Title: Trypanosoma cruzi C4B63_38g46, Double RNA binding domain protein 3 [C4B63_38g46-t42_1-p1]

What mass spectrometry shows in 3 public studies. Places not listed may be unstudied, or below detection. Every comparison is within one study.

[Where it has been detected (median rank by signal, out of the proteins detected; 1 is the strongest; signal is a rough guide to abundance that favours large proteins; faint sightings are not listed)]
trypomastigotes — #340 of 2300 (1 study)

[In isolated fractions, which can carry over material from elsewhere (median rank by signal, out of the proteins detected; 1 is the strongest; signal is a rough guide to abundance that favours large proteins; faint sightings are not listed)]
cultured cells, soluble fraction — #280 of 2000 (1 study)

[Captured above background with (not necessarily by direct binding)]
anti-eIF4E4 IP vs control IgG IP, nutritional stress [immunoprecipitates from Trypanosoma cruzi Dm28c epimastigote lysates]: 2.2x (n=2)